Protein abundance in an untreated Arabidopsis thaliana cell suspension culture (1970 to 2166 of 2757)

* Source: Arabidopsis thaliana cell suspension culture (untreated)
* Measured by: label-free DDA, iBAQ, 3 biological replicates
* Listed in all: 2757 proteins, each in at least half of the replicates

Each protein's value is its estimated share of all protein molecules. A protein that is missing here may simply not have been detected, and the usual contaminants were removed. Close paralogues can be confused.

symbol	protein id	name	abundance (ppm)	seen in
PDAT1	Q9FNA9	Phospholipid:diacylglycerol acyltransferase 1	24	3/3
SUN1	Q9FF75	SUN domain-containing protein 1	23	2/3
IMPL1	Q94F00	Phosphatase IMPL1, chloroplastic	23	2/3
RPN3B	Q9LQR8	26S proteasome non-ATPase regulatory subunit 3 homolog B	23	3/3
NSN1	Q9M8Z5	Guanine nucleotide-binding protein-like NSN1	23	2/3
LACS8	Q9SJD4	Long chain acyl-CoA synthetase 8	23	3/3
CP29B	Q9ZUU4	RNA-binding protein CP29B, chloroplastic	23	3/3
RFC1	Q9C587	Replication factor C subunit 1	23	3/3
SCL30A	Q9LHP2	Serine/arginine-rich SC35-like splicing factor SCL30A	23	3/3
DIT2-1	Q9FMF7	Dicarboxylate transporter 2.1, chloroplastic	23	2/3
ERD7	O48832	Protein EARLY-RESPONSIVE TO DEHYDRATION 7, chloroplastic	23	3/3
At4g38890	Q9T0J6	tRNA-dihydrouridine(47) synthase [NAD(P)(+)]-like	23	2/3
At3g02710	AT3G02710	ARM repeat superfamily protein	23	3/3
At4g12130	Q8L733	Putative transferase At4g12130, mitochondrial	23	2/3
At4g02860	AT4G02860	Phenazine biosynthesis PhzC/PhzF protein	23	3/3
SAD2	F4IRR2	Importin beta-like SAD2	23	3/3
At5g05990	AT5G05990	Mitochondrial glycoprotein family protein	23	2/3
PSRP2	Q8VYM4	Small ribosomal subunit protein cS22	23	3/3
RPL3A	Q9SKX4	Large ribosomal subunit protein uL3c	23	2/3
ORP3A/ORP3B	Q9LZM1	Oxysterol-binding protein-related protein 3A	23	2/3
UGT74B1	O48676	UDP-glycosyltransferase 74B1	23	2/3
MTPC4	Q8H1G3	Metal tolerance protein C4	23	2/3
PPCS1	Q8GXR5	Phosphopantothenate--cysteine ligase 1	23	2/3
FRO1	Q9FJW4	NADH dehydrogenase [ubiquinone] iron-sulfur protein 4, mitochondrial	23	2/3
PRP8A	Q9SSD2	Pre-mRNA-processing-splicing factor 8A	23	3/3
RABF2A/RABF2B	P31582	Ras-related protein RABF2a	23	2/3
At3g01160	AT3G01160	FUNCTIONS IN: molecular_function unknown	22	2/3
AT2G39725	AT2G39725	LYR family of Fe/S cluster biogenesis protein	22	2/3
NUP98A	Q8RY25	Nuclear pore complex protein NUP98A	22	3/3
CYP71	Q8W4D0	Peptidyl-prolyl cis-trans isomerase CYP71	22	2/3
PS2	Q67YC0	Inorganic pyrophosphatase 1	22	2/3
BBR	Q9LT17	E3 ubiquitin ligase BIG BROTHER-related	22	2/3
MPP10	Q9FJY5	M phase phosphoprotein 10	22	2/3
At2g18330	AT2G18330	AAA-type ATPase family protein	22	3/3
At2g40430	O22892	Ribosome biogenesis protein NOP53	22	3/3
At1g67280	Q8W593	Probable lactoylglutathione lyase, chloroplastic	22	2/3
RCCR	Q8LDU4	Red chlorophyll catabolite reductase, chloroplastic	22	2/3
At1g52780	AT1G52780	Protein of unknown function (DUF2921)	22	2/3
RRP45B	Q9M209	Exosome complex component RRP45B	22	3/3
PMK	Q9C6T1	Phosphomevalonate kinase, peroxisomal	22	3/3
AT3G53990.1	AT3G53990.1	Adenine nucleotide alpha hydrolases-like superfamily protein	22	2/3
At5g15640	AT5G15640	Mitochondrial substrate carrier family protein	22	2/3
G6PD6	Q9FJI5	Glucose-6-phosphate 1-dehydrogenase 6, cytoplasmic	21	3/3
PPR336	Q8LE47	Small ribosomal subunit protein mS86 (rPPR1)	21	2/3
At5g15750	AT5G15750	Alpha-L RNA-binding motif/Ribosomal protein S4 family protein	21	3/3
At2g35920	F4ILR7	DExH-box ATP-dependent RNA helicase DExH1	21	3/3
At3g30841	AT3G30841	Cofactor-independent phosphoglycerate mutase	21	2/3
GWD3	Q6ZY51	Phosphoglucan, water dikinase, chloroplastic	21	3/3
AT5G11850.1	AT5G11850.1	Protein kinase superfamily protein	21	3/3
COG8	Q84K25	Conserved oligomeric Golgi complex subunit 8	21	3/3
GSTL3	Q9LZ06	Glutathione S-transferase L3	21	2/3
IVD	Q9SWG0	Isovaleryl-CoA dehydrogenase, mitochondrial	21	3/3
ASPG1	Q9LS40	Protein ASPARTIC PROTEASE IN GUARD CELL 1	21	2/3
AOX1A	Q39219	Ubiquinol oxidase 1a, mitochondrial	21	3/3
ECHIA	Q6NL24	Probable enoyl-CoA hydratase 1, peroxisomal	21	3/3
AT5G11500	AT5G11500	unknown protein	21	2/3
AT5G09390	AT5G09390	CD2-binding protein-related	21	2/3
RPL15	P25873	Large ribosomal subunit protein uL15c	21	3/3
CYP21-4	Q9C835	Peptidyl-prolyl cis-trans isomerase CYP21-4	21	2/3
PCO4	Q9SJI9	Plant cysteine oxidase 4	21	2/3
AT1G15140.1	AT1G15140.1	FAD/NAD(P)-binding oxidoreductase	21	2/3
OVA9	Q8W4F3	Glutamine--tRNA ligase, cytoplasmic	21	2/3
At5g11680	AT5G11680	FUNCTIONS IN: molecular_function unknown	21	2/3
RPL10	Q9FY50	Large ribosomal subunit protein uL10c	21	3/3
At2g17340	Q949P3	Damage-control phosphatase At2g17340	21	3/3
XYL1	Q9S7Y7	Alpha-xylosidase 1	21	2/3
At1g66530	Q9C713	Arginine--tRNA ligase, cytoplasmic	21	2/3
At1g13930	Q9XI93	Nodulin-related protein 2	21	2/3
RBP45B	Q9SAB3	Polyadenylate-binding protein RBP45B	21	2/3
BUB3.1/BUB3.2	Q9LJN8	Mitotic checkpoint protein BUB3.1	21	2/3
At4g37820	AT4G37820	unknown protein	21	3/3
At2g06010	AT2G06010	OBP3-responsive gene 4	21	2/3
At3g07090	AT3G07090	PPPDE putative thiol peptidase family protein	21	2/3
AT4G24270	AT4G24270	EMBRYO DEFECTIVE 140	20	2/3
ABA2	Q9C826	Xanthoxin dehydrogenase	20	2/3
P4H5	Q24JN5	Prolyl 4-hydroxylase 5	20	2/3
At2g04650	AT2G04650	ADP-glucose pyrophosphorylase family protein	20	2/3
TOM20-3	P82874	Mitochondrial import receptor subunit TOM20-3	20	2/3
CLPR4	Q8LB10	ATP-dependent Clp protease proteolytic subunit-related protein 4, chloroplastic	20	2/3
At2g37400	AT2G37400	Tetratricopeptide repeat (TPR)-like superfamily protein	20	2/3
EMB2768	Q9M876	Tyrosine--tRNA ligase, chloroplastic/mitochondrial	20	3/3
NIFU4	Q9LIG6	NifU-like protein 4, mitochondrial	20	2/3
CYP63	Q9LY75	Peptidyl-prolyl cis-trans isomerase CYP63	20	2/3
At4g31810	Q8RXN4	Small ribosomal subunit protein mS47	20	2/3
At2g33840	Q8S9J2	Tyrosine--tRNA ligase 1, cytoplasmic	20	3/3
At5g61510	AT5G61510	GroES-like zinc-binding alcohol dehydrogenase family protein	20	3/3
RH24	O22907	DEAD-box ATP-dependent RNA helicase 24	20	3/3
AT3G54150.1	AT3G54150.1	S-adenosyl-L-methionine-dependent methyltransferases superfamily protein	20	2/3
GLU1	Q9ZNZ7	Ferredoxin-dependent glutamate synthase 1, chloroplastic/mitochondrial	20	3/3
PUX8	F4JPR7	Plant UBX domain-containing protein 8	20	3/3
HSP70-14	Q9S7C0	Heat shock 70 kDa protein 14	20	2/3
UPF2	F4IUX6	Regulator of nonsense transcripts UPF2	20	3/3
rps2	P56797	Small ribosomal subunit protein uS2c	20	2/3
RPL6	O23049	Large ribosomal subunit protein uL6c	20	2/3
CDC48E	Q9LZF6	Cell division control protein 48 homolog E	20	2/3
AT2G44525	AT2G44525	Protein of unknown function (DUF498/DUF598)	20	2/3
CCOAOMT1	O49499	Caffeoyl-CoA O-methyltransferase 1	20	2/3
AT4G37090	AT4G37090	unknown protein	20	2/3
PAP5	Q6DBN2	Probable plastid-lipid-associated protein 5, chloroplastic	20	2/3
GAT1	Q9SEU7	Thioredoxin M3, chloroplastic	20	2/3
PATL3	Q56Z59	Patellin-3	20	3/3
At1g22970	AT1G22970	unknown protein	20	3/3
ACX3	P0CZ23	Acyl-coenzyme A oxidase 3, peroxisomal	20	3/3
At5g53140	Q94AT1	Probable protein phosphatase 2C 76	20	3/3
AT2G42450.1	AT2G42450.1	alpha/beta-Hydrolases superfamily protein	20	3/3
At4g08350	Q9STN3	Putative transcription elongation factor SPT5 homolog 1	19	3/3
NUP133	F4IGA5	Nuclear pore complex protein NUP133	19	3/3
PPD5	P82715	PsbP domain-containing protein 5, chloroplastic	19	3/3
SSL11	P92976	Protein STRICTOSIDINE SYNTHASE-LIKE 11	19	2/3
CDC48D	Q9SCN8	Cell division control protein 48 homolog D	19	3/3
PPT1	Q8RXN3	Phosphoenolpyruvate/phosphate translocator 1, chloroplastic	19	2/3
NFD3	Q8VZT8	Small ribosomal subunit protein uS11m	19	2/3
NLP2	Q94JV5	Deaminated glutathione amidase, chloroplastic/cytosolic	19	2/3
SYP32	Q9LK09	Syntaxin-32	19	3/3
NAGS1	Q84JF4	Probable amino-acid acetyltransferase NAGS1, chloroplastic	19	3/3
PDC2	Q9FFT4	Pyruvate decarboxylase 2	19	2/3
AT2G47960.1	AT2G47960.1	unknown protein	19	2/3
KPHMT2	Q9M315	3-methyl-2-oxobutanoate hydroxymethyltransferase 2, mitochondrial	19	3/3
TOL9	Q8L860	TOM1-like protein 9	19	2/3
NDC1	Q8GXR9	Alternative NAD(P)H-ubiquinone oxidoreductase C1, chloroplastic/mitochondrial	19	2/3
ACA10	Q9SZR1	Calcium-transporting ATPase 10, plasma membrane-type	19	3/3
At2g37500	Q9ZUR7	Arginine biosynthesis bifunctional protein ArgJ, chloroplastic	19	2/3
PUX7	Q94JZ8	Plant UBX domain-containing protein 7	19	2/3
At2g37690	AT2G37690	phosphoribosylaminoimidazole carboxylase, putative / AIR carboxylase, putative	19	3/3
SYP71	Q9SF29	Syntaxin-71	19	2/3
SSRP1	Q05153	FACT complex subunit SSRP1	19	2/3
MSRB5	Q9ZS91	Peptide methionine sulfoxide reductase B5	19	2/3
VLN4	O65570	Villin-4	19	3/3
BXL7	Q9SGZ5	Probable beta-D-xylosidase 7	19	3/3
ACA11	Q9M2L4	Putative calcium-transporting ATPase 11, plasma membrane-type	19	3/3
At1g15810	AT1G15810	S15/NS1, RNA-binding protein	19	3/3
RAF1.1	Q9LKR8	Rubisco accumulation factor 1.1, chloroplastic	19	2/3
DEK4	F4K4Y5	DEK domain-containing chromatin-associated protein 4	18	3/3
ISPG	F4K0E8	4-hydroxy-3-methylbut-2-en-1-yl diphosphate synthase (ferredoxin), chloroplastic	18	3/3
KTI12	Q9LMH0	Protein KTI12 homolog	18	3/3
CHY1	Q9LKJ1	3-hydroxyisobutyryl-CoA hydrolase 1	18	2/3
PSL4	Q9FM96	Glucosidase 2 subunit beta	18	2/3
CPK11	Q39016	Calcium-dependent protein kinase 11	18	3/3
CDKB1-1	P25859	Cyclin-dependent kinase B1-1	18	2/3
SKU5	Q9SU40	Monocopper oxidase-like protein SKU5	18	3/3
ATO	Q9FG01	Splicing factor SF3a60 homolog	18	2/3
At5g06830	Q9FG23	CDK5RAP3 protein homolog	18	2/3
At5g14790	AT5G14790	ARM repeat superfamily protein	18	2/3
STR9	O48529	Rhodanese-like domain-containing protein 9, chloroplastic	18	2/3
AT5G48650.1	AT5G48650.1	Nuclear transport factor 2 (NTF2) family protein with RNA binding (RRM-RBD-RNP motifs) domain	18	3/3
CXE12	Q9SMN0	Probable carboxylesterase 12	18	2/3
ALA9	Q9SX33	Putative phospholipid-transporting ATPase 9	18	2/3
At3g22520	AT3G22520	unknown protein	18	3/3
ALPHA-ADR/ALPHAC-AD	Q8LPL6	AP-2 complex subunit alpha-1	18	3/3
XTH19/XTH18/XTH17	Q9M0D1	Xyloglucan endotransglucosylase/hydrolase protein 19	18	2/3
At4g31460	AT4G31460	Ribosomal L28 family	18	2/3
CID12/CID10/CID11	Q9S7N9	Polyadenylate-binding protein-interacting protein 12	18	2/3
SKL2	O82290	Probable inactive shikimate kinase like 2, chloroplastic	18	2/3
AIH	Q8GWW7	Agmatine deiminase	18	2/3
AT5G22320	AT5G22320	Leucine-rich repeat (LRR) family protein	18	2/3
At3g51050	AT3G51050	FG-GAP repeat-containing protein	17	3/3
SWA2	F4IDC2	Protein SLOW WALKER 2	17	2/3
MTP11	O80632	Metal tolerance protein 11	17	2/3
AGT2	Q940M2	Alanine--glyoxylate aminotransferase 2 homolog 1, mitochondrial	17	3/3
SH3P3	Q8L7W0	SH3 domain-containing protein 3	17	3/3
BSL3	Q9SHS7	Serine/threonine-protein phosphatase BSL3	17	3/3
COG6	Q6NMI3	Conserved oligomeric Golgi complex subunit 6	17	3/3
TUBG2/TUBG1	P38558	Tubulin gamma-2 chain	17	3/3
At3g15260	Q9LDA7	Probable protein phosphatase 2C 39	17	3/3
IPUT1	Q8GWB7	Inositol phosphorylceramide glucuronosyltransferase 1	17	3/3
AMPD	O80452	AMP deaminase	17	3/3
FKBP16-3	O22870	Peptidyl-prolyl cis-trans isomerase FKBP16-3, chloroplastic	17	3/3
PETs	Q9SZD6	Polyprotein of EF-Ts, chloroplastic	17	3/3
APC3/APC1/APC2	Q9LY28	Calcium-dependent mitochondrial ATP-magnesium/phosphate carrier protein 3	17	2/3
At1g15060	AT1G15060	Alpha/beta hydrolase family protein	17	2/3
IDH2	P93032	Isocitrate dehydrogenase [NAD] regulatory subunit 2, mitochondrial	17	2/3
TOM2A	Q9C5W7	Tobamovirus multiplication protein 2A	17	2/3
FLA8	O22126	Fasciclin-like arabinogalactan protein 8	17	2/3
HMGB3/HMGB2	P93047	High mobility group B protein 3	17	2/3
GGAT2	Q9S7E9	Glutamate--glyoxylate aminotransferase 2	17	2/3
At1g67320	Q84WJ2	Probable DNA primase large subunit	17	2/3
PAP17	Q9SCX8	Purple acid phosphatase 17	17	2/3
PUB1	Q9LF41	Probable ubiquitin conjugation factor E4	17	3/3
BSH	P93045	Chromatin structure-remodeling complex protein BSH	17	2/3
AT3G54760	AT3G54760	dentin sialophosphoprotein-related	17	3/3
DTX12/DTX13/DTX11/…	Q8L731	Protein DETOXIFICATION 12	17	2/3
COQ3	O49354	Ubiquinone biosynthesis O-methyltransferase, mitochondrial	17	2/3
OVA6	Q9FYR6	Proline--tRNA ligase, chloroplastic/mitochondrial	17	3/3
AT5G23200.1	AT5G23200.1	unknown protein	16	3/3
SPT16	O82491	FACT complex subunit SPT16	16	3/3
TPC1	Q94KI8	Two pore calcium channel protein 1	16	3/3
HCC1	Q8VYP0	Protein SCO1 homolog 1, mitochondrial	16	2/3
At2g42690	Q9SJI7	Phospholipase A1-IIdelta	16	3/3
GSTU6	Q9ZW26	Glutathione S-transferase U6	16	2/3
OVA7	Q8RWT8	Serine--tRNA ligase, chloroplastic/mitochondrial	16	2/3
PRMT13	Q84W92	Probable histone-arginine methyltransferase 1.3	16	2/3
RRP6L2	A9LLI7	Protein RRP6-like 2	16	3/3
APR3	P92980	5'-adenylylsulfate reductase 3, chloroplastic	16	2/3
At1g48610	Q94AD1	Putative DNA-binding protein At1g48610	16	2/3
At4g16180	AT4G16180	unknown protein	16	2/3
At2g21350	AT2G21350	RNA-binding CRS1 / YhbY (CRM) domain protein	16	3/3
ATS3A	Q681K2	Embryo-specific protein ATS3A	16	2/3